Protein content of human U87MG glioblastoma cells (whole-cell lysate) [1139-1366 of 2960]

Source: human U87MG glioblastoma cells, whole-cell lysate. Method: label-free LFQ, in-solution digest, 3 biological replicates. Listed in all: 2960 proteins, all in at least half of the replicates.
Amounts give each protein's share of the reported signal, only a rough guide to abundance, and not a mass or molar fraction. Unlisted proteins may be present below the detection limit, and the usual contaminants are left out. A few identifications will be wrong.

SEC16A [O15027]: 84 ppm, detected in 2 of 3; UBE2M [P61081]: 84 ppm; DSTN [P60981]: 83 ppm; VASP [P50552]: 83 ppm; CBX3 [Q13185]: 83 ppm; TFAM [Q00059]: 83 ppm; RTCA [O00442]: 83 ppm, detected in 2 of 3; GOLGA3 [Q08378]: 83 ppm; ATG3 [Q9NT62]: 83 ppm.
ATP6V1F [Q16864]: 83 ppm; MCM3 [P25205]: 83 ppm; TMEM205 [Q6UW68]: 83 ppm, detected in 2 of 3; ALDH6A1 [Q02252]: 82 ppm, detected in 2 of 3; KPNA4 [O00629]: 82 ppm, detected in 2 of 3; ALDH3A2 [P51648]: 82 ppm; NDUFV2 [P19404]: 82 ppm; FHOD1 [Q9Y613]: 82 ppm; PLOD3 [O60568]: 82 ppm, detected in 2 of 3.
EBNA1BP2 [Q99848]: 82 ppm; TTLL12 [Q14166]: 82 ppm, detected in 2 of 3; PACSIN2 [Q9UNF0]: 82 ppm; WDR77 [Q9BQA1]: 82 ppm, detected in 2 of 3; SLC25A12 [O75746]: 82 ppm, detected in 2 of 3; UAP1L1 [Q3KQV9]: 81 ppm, detected in 2 of 3; TSG101 [Q99816]: 81 ppm; M6PR [P20645]: 81 ppm, detected in 2 of 3; SNRPB [P14678]: 81 ppm.
DKC1 [O60832]: 81 ppm, detected in 2 of 3; TM9SF4 [Q92544]: 81 ppm, detected in 2 of 3; COPZ1 [P61923]: 80 ppm; YBX3 [P16989]: 80 ppm; SSR4 [P51571]: 80 ppm; HNRNPR [O43390]: 80 ppm; TXNDC12 [O95881]: 80 ppm; FIP1L1 [Q6UN15]: 80 ppm; TECR [Q9NZ01]: 79 ppm, detected in 2 of 3.
TOLLIP [Q9H0E2]: 79 ppm; TOMM40 [O96008]: 79 ppm; SLIRP [Q9GZT3]: 79 ppm; DUSP3 [P51452]: 79 ppm; AP3M1 [Q9Y2T2]: 79 ppm, detected in 2 of 3; NHERF1 [O14745]: 78 ppm; AGPS [O00116]: 78 ppm; PDLIM7 [Q9NR12]: 78 ppm; S100A16 [Q96FQ6]: 78 ppm.
H6PD [O95479]: 78 ppm, detected in 2 of 3; LRRC47 [Q8N1G4]: 78 ppm; WASHC5 [Q12768]: 78 ppm, detected in 2 of 3; LRRFIP1 [Q32MZ4]: 78 ppm; TBL2 [Q9Y4P3]: 77 ppm, detected in 2 of 3; PPM1F [P49593]: 77 ppm; CFL2 [Q9Y281]: 77 ppm; AHCYL1 [O43865]: 77 ppm; NCLN [Q969V3]: 77 ppm, detected in 2 of 3.
CSDE1 [O75534]: 77 ppm; SNRPF [P62306]: 77 ppm; TMPO [P42166]: 77 ppm; ARPC5L [Q9BPX5]: 76 ppm, detected in 2 of 3; WASF2 [Q9Y6W5]: 76 ppm; PCYT2 [Q99447]: 76 ppm, detected in 2 of 3; RPA3 [P35244]: 76 ppm; EGFR [P00533]: 76 ppm, detected in 2 of 3; SEC61B [P60468]: 76 ppm.
TPBG [Q13641]: 76 ppm, detected in 2 of 3; UNC45A [Q9H3U1]: 76 ppm; CHMP5 [Q9NZZ3]: 75 ppm; UQCRFS1/UQCRFS1P1 [P47985]: 75 ppm, detected in 2 of 3; MCM7 [P33993]: 75 ppm; SH3KBP1 [Q96B97]: 75 ppm; ADSS2 [P30520]: 75 ppm; COPS6 [Q7L5N1]: 75 ppm; CCDC22 [O60826]: 74 ppm, detected in 2 of 3.
SNAP29 [O95721]: 74 ppm; DAD1 [P61803]: 74 ppm; SCFD1 [Q8WVM8]: 74 ppm, detected in 2 of 3; LYPLAL1 [Q5VWZ2]: 74 ppm, detected in 2 of 3; SNAPIN [O95295]: 74 ppm; NDUFS2 [O75306]: 74 ppm; RNPEP [Q9H4A4]: 73 ppm, detected in 2 of 3; NOLC1 [Q14978]: 73 ppm; GRPEL1 [Q9HAV7]: 73 ppm.
EIF1AX [P47813]: 73 ppm; MCM6 [Q14566]: 73 ppm, detected in 2 of 3; PTGES2 [Q9H7Z7]: 73 ppm, detected in 2 of 3; NUP214 [P35658]: 72 ppm; SPR [P35270]: 72 ppm; SAFB [Q15424]: 72 ppm; NUP155 [O75694]: 72 ppm, detected in 2 of 3; KCTD12 [Q96CX2]: 72 ppm; UBA2 [Q9UBT2]: 72 ppm.
MCCC2 [Q9HCC0]: 71 ppm, detected in 2 of 3; XPO7 [Q9UIA9]: 71 ppm, detected in 2 of 3; PCYT1A/PCYT1B [P49585]: 71 ppm, detected in 2 of 3; MFF [Q9GZY8]: 71 ppm, detected in 2 of 3; LARP1 [Q6PKG0]: 71 ppm, detected in 2 of 3; SORD [Q00796]: 71 ppm; PMPCA [Q10713]: 71 ppm, detected in 2 of 3; ECI1 [P42126]: 70 ppm; BLMH [Q13867]: 70 ppm.
MCM2 [P49736]: 70 ppm; POFUT1 [Q9H488]: 70 ppm, detected in 2 of 3; SLC2A1 [P11166]: 70 ppm, detected in 2 of 3; EIF2B4 [Q9UI10]: 70 ppm, detected in 2 of 3; GALK1 [P51570]: 70 ppm, detected in 2 of 3; TTC1 [Q99614]: 70 ppm; RECQL [P46063]: 70 ppm; MTHFD2 [P13995]: 70 ppm, detected in 2 of 3; FEN1 [P39748]: 70 ppm.
AP2A2 [O94973]: 70 ppm, detected in 2 of 3; COL6A2 [P12110]: 70 ppm, detected in 2 of 3; MRPL50 [Q8N5N7]: 70 ppm; MGST1 [P10620]: 69 ppm; ADAR [P55265]: 69 ppm, detected in 2 of 3; DPY30 [Q9C005]: 69 ppm, detected in 2 of 3; PRKCA [P17252]: 69 ppm; CARM1 [Q86X55]: 69 ppm, detected in 2 of 3; PAFAH1B1 [P43034]: 69 ppm.
PARP4 [Q9UKK3]: 69 ppm, detected in 2 of 3; SEC24D [O94855]: 69 ppm, detected in 2 of 3; LDLR [P01130]: 69 ppm, detected in 2 of 3; EHD2 [Q9NZN4]: 68 ppm, detected in 2 of 3; ARFGAP1 [Q8N6T3]: 68 ppm; ALDH7A1 [P49419]: 68 ppm, detected in 2 of 3; STXBP1 [P61764]: 68 ppm; TM9SF2 [Q99805]: 68 ppm, detected in 2 of 3; NAT10 [Q9H0A0]: 68 ppm.
GNL3 [Q9BVP2]: 67 ppm, detected in 2 of 3; UMPS [P11172]: 67 ppm, detected in 2 of 3; BCCIP [Q9P287]: 67 ppm; TJP1 [Q07157]: 67 ppm; FAHD2A [Q96GK7]: 67 ppm, detected in 2 of 3; CCS [O14618]: 67 ppm; NOL3 [O60936]: 67 ppm; NUDT21 [O43809]: 67 ppm; ACOT9 [Q9Y305]: 66 ppm, detected in 2 of 3.
NEDD8 [Q15843]: 66 ppm, detected in 2 of 3; NOMO2/NOMO3/NOMO1 [Q5JPE7]: 66 ppm, detected in 2 of 3; EWSR1 [Q01844]: 66 ppm; CTSL [P07711]: 66 ppm; PMPCB [O75439]: 66 ppm, detected in 2 of 3; P4HA2 [O15460]: 66 ppm, detected in 2 of 3; CUL2 [Q13617]: 65 ppm, detected in 2 of 3; STAM [Q92783]: 65 ppm; BAX [Q07812]: 65 ppm.
EDIL3 [O43854]: 65 ppm, detected in 2 of 3; AMPD2 [Q01433]: 65 ppm; DDX27 [Q96GQ7]: 65 ppm; DOCK7 [Q96N67]: 65 ppm, detected in 2 of 3; AGL [P35573]: 65 ppm, detected in 2 of 3; COPS3 [Q9UNS2]: 65 ppm; VPS45 [Q9NRW7]: 65 ppm, detected in 2 of 3; CNBP [P62633]: 65 ppm, detected in 2 of 3; ARL3 [P36405]: 64 ppm.
CYB5B [O43169]: 64 ppm, detected in 2 of 3; EXOC4 [Q96A65]: 64 ppm, detected in 2 of 3; CTSA [P10619]: 64 ppm, detected in 2 of 3; MYL1/MYL3 [P05976]: 64 ppm, detected in 2 of 3; PPM1G [O15355]: 64 ppm; AAK1 [Q2M2I8]: 64 ppm; DIS3 [Q9Y2L1]: 64 ppm, detected in 2 of 3; ADD1 [P35611]: 64 ppm; KLC1 [Q07866]: 64 ppm.
CRKL [P46109]: 64 ppm; TMX1 [Q9H3N1]: 64 ppm, detected in 2 of 3; ANP32E [Q9BTT0]: 63 ppm; CIAO2B [Q9Y3D0]: 63 ppm, detected in 2 of 3; PRXL2A [Q9BRX8]: 63 ppm, detected in 2 of 3; TCOF1 [Q13428]: 63 ppm; ARF5 [P84085]: 63 ppm, detected in 2 of 3; SF3A3 [Q12874]: 63 ppm; ACBD3 [Q9H3P7]: 63 ppm.
SCAMP2 [O15127]: 63 ppm, detected in 2 of 3; DCTN3 [O75935]: 63 ppm; GPS1 [Q13098]: 63 ppm; HSPA13 [P48723]: 63 ppm; TIMM50 [Q3ZCQ8]: 63 ppm, detected in 2 of 3; CHMP1A [Q9HD42]: 62 ppm; SART1 [O43290]: 62 ppm; GNAS [P63092]: 62 ppm, detected in 2 of 3; AGK [Q53H12]: 62 ppm, detected in 2 of 3.
VAPA [Q9P0L0]: 62 ppm, detected in 2 of 3; NDUFB10 [O96000]: 62 ppm; CAPZA2 [P47755]: 61 ppm; ARL8A [Q96BM9]: 61 ppm, detected in 2 of 3; SUMO1 [P63165]: 61 ppm; GNG12 [Q9UBI6]: 61 ppm; DNAJB1 [P25685]: 61 ppm; VPS13C [Q709C8]: 61 ppm, detected in 2 of 3; MMS19 [Q96T76]: 61 ppm, detected in 2 of 3.
SYNE1 [Q8NF91]: 61 ppm, detected in 2 of 3; ERGIC1 [Q969X5]: 61 ppm, detected in 2 of 3; TRAPPC3 [O43617]: 61 ppm; ATP13A1 [Q9HD20]: 61 ppm, detected in 2 of 3; AP1G1 [O43747]: 61 ppm, detected in 2 of 3; ADGRE5 [P48960]: 61 ppm, detected in 2 of 3; NAA25 [Q14CX7]: 60 ppm, detected in 2 of 3; YAP1 [P46937]: 60 ppm; GBF1 [Q92538]: 60 ppm, detected in 2 of 3.
PDCD10 [Q9BUL8]: 60 ppm; PTPN23 [Q9H3S7]: 60 ppm, detected in 2 of 3; ATP6V1C1 [P21283]: 60 ppm; SNRPD2 [P62316]: 60 ppm; ARHGEF1 [Q92888]: 59 ppm, detected in 2 of 3; CSNK2A1/CSNK2A3 [P68400]: 59 ppm; SLC25A1 [P53007]: 59 ppm, detected in 2 of 3; GFM1 [Q96RP9]: 59 ppm, detected in 2 of 3; PCNP [Q8WW12]: 59 ppm.
AFG3L2 [Q9Y4W6]: 59 ppm, detected in 2 of 3; GOSR1 [O95249]: 59 ppm; AP2M1 [Q96CW1]: 59 ppm, detected in 2 of 3; CNN2 [Q99439]: 59 ppm; GIGYF2 [Q6Y7W6]: 59 ppm; ATP6V1D [Q9Y5K8]: 59 ppm; CKAP5 [Q14008]: 59 ppm; G3BP2 [Q9UN86]: 59 ppm, detected in 2 of 3; PSPH [P78330]: 59 ppm.
LANCL1 [O43813]: 58 ppm, detected in 2 of 3; ALDH1B1 [P30837]: 58 ppm, detected in 2 of 3; SACM1L [Q9NTJ5]: 58 ppm, detected in 2 of 3; BRIX1 [Q8TDN6]: 58 ppm, detected in 2 of 3; MYDGF [Q969H8]: 58 ppm, detected in 2 of 3; LAMP2 [P13473]: 58 ppm, detected in 2 of 3; HMGB2 [P26583]: 58 ppm; STK24 [Q9Y6E0]: 58 ppm; ALDH1L2 [Q3SY69]: 58 ppm, detected in 2 of 3.
TAX1BP3 [O14907]: 58 ppm; GNA11 [P29992]: 58 ppm, detected in 2 of 3; PPA2 [Q9H2U2]: 58 ppm, detected in 2 of 3.